Os04g0303900, Os04g0303900 protein, Oryza sativa

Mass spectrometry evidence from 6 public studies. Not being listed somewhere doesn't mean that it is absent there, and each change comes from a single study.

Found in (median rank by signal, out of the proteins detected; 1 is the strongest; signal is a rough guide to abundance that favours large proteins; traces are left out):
- shoot  no. 1700 of 4300 (1 study)
- shoot (Oryza sativa with Rhizoctonia solani)  no. 1900 of 4300 (1 study)
- seedling  no. 2200 of 4200 (1 study)
- leaf  no. 3600 of 7700 (4 studies, 2500 to 4300)
- seed  no. 4100 of 6000 (1 study)